PRKAR1A (cAMP-dependent protein kinase type I-alpha regulatory subunit), Sus scrofa

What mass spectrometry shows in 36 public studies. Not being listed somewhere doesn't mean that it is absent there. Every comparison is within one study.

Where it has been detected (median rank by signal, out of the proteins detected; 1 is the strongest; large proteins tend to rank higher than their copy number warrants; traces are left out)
sperm	no. 120 of 1500 (2 studies, 110 to 130)
left ventricle	no. 230 of 5000 (1 study)
right ventricle	no. 280 of 5000 (1 study)
left atrium	no. 330 of 5200 (1 study)
artery	no. 220 of 2100 (1 study)
sperm	no. 220 of 1700 (1 study)
right atrium	no. 380 of 5200 (1 study)
lung	no. 460 of 4200 (2 studies, 400 to 510)
peripheral blood mononuclear cells	no. 400 of 2800 (1 study)
longissimus dorsi muscle	no. 550 of 5100 (1 study)
heart left ventricle	no. 400 of 2400 (2 studies, 370 to 420)
lung lower lobe	no. 460 of 3200 (1 study)
lung upper lobe	no. 460 of 2900 (1 study)
heart	no. 360 of 1700 (3 studies, 330 to 710)
lung	no. 640 of 4600 (1 study)
heart	no. 370 of 1400 (1 study)
skeletal muscle	no. 440 of 1800 (4 studies, 410 to 570)
skeletal muscle (thigh)	no. 460 of 1700 (1 study)
airway leukocytes	no. 550 of 2400 (1 study)
breast	no. 530 of 2200 (1 study)
skeletal muscle (upper arm)	no. 480 of 1600 (1 study)
caudate nucleus	no. 1100 of 5100 (1 study)
endometrium	no. 1100 of 5100 (1 study)
granulosa cells	no. 1000 of 3700 (2 studies, 830 to 1200)
cerebral cortex	no. 1100 of 4600 (1 study)
small intestine submucosa	no. 620 of 1300 (1 study)
pituitary gland	no. 1400 of 6400 (1 study)
biceps femoris muscle	no. 520 of 910 (1 study)
triceps brachii muscle	no. 560 of 950 (1 study)
pancreas	no. 1500 of 6500 (2 studies, 1300 to 1700)
liver	no. 1500 of 5600 (1 study)
vocal fold	no. 840 of 1600 (1 study)
adenohypophysis	no. 1200 of 2600 (1 study)
IPEC-J2 cells	no. 1100 of 2000 (1 study)
anterior pituitary cells	no. 1900 of 6400 (1 study)
pancreatic ductal organoids	no. 2100 of 8300 (1 study)
distal colon	no. 1300 of 3200 (1 study)
fermented sausage (Sus scrofa with Lactococcus lactis)	no. 1100 of 1900 (1 study)
cecum	no. 1600 of 3500 (1 study)
muscle satellite cells	no. 1500 of 2700 (1 study)
IPEC-J2 cells (Sus scrofa with Salmonella enterica)	no. 1300 of 2100 (1 study)
kidney	no. 1700 of 3300 (1 study)
proximal colon	no. 1800 of 3500 (1 study)
jejunum	no. 2100 of 3500 (1 study)

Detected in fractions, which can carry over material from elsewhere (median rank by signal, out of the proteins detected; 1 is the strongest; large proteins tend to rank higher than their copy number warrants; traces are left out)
gastric parietal cells, stimulation-associated vesicles	no. 290 of 2400 (1 study)
gastric parietal cells, tubulovesicles	no. 340 of 2400 (1 study)
artery, decellularized extracellular matrix	no. 360 of 2400 (1 study)

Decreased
skeletal muscle (tibialis cranialis) of 3.5-month-old pigs; Duchenne muscular dystrophy model (DMD exon 52 deletion) vs wild type: 1.6x (n=3)